# Smndc1 Survival of motor neuron-related-splicing factor 30, Rattus norvegicus [Q4QQU6]

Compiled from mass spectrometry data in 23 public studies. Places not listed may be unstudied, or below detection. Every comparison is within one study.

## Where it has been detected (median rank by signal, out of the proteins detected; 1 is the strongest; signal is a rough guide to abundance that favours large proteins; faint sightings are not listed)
R28 cells [no. 790 of 4200 (1 study)]
spleen [no. 970 of 2600 (1 study)]
INS-1E cells [no. 2300 of 10000 (1 study)]
INS-1 832/13 cells [no. 1600 of 3200 (1 study)]
heart primordium [no. 2300 of 7200 (1 study)]
thymus [no. 1800 of 3800 (1 study)]
primitive heart tube [no. 2800 of 7100 (1 study)]
hippocampus [no. 3100 of 8500 (2 studies, 1400 to 4700)]
PC12 cells [no. 2300 of 3700 (2 studies, 2200 to 2400)]
testis [no. 2500 of 4200 (2 studies, 1300 to 3800)]
INS-1 cells [no. 2800 of 5000 (1 study)]
cortical neurons [no. 2700 of 4700 (1 study)]
lung [no. 3200 of 6400 (2 studies, 1800 to 4600)]
cardiomyocytes [no. 2800 of 4700 (2 studies, 2200 to 3400)]
astrocytes [no. 2500 of 3700 (1 study)]
NR8383 cells [no. 3700 of 6000 (1 study)]
neurointermediate lobe of pituitary [no. 4500 of 7400 (2 studies, 3800 to 5100)]
kidney [no. 5100 of 7600 (2 studies, 4900 to 5200)]
spinal cord [no. 4900 of 7100 (1 study)]

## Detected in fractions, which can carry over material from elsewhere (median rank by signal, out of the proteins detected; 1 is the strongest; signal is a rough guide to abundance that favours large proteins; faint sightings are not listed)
INS-1E cells, nucleus [no. 1800 of 9300 (1 study)]
INS-1E cells, membranes [no. 2100 of 9300 (1 study)]
INS-1E cells, cytoplasm [no. 1900 of 6800 (1 study)]

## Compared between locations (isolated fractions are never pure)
nucleus vs total lysate, in Rattus norvegicus INS-1E cells: 1.5× higher (n=3)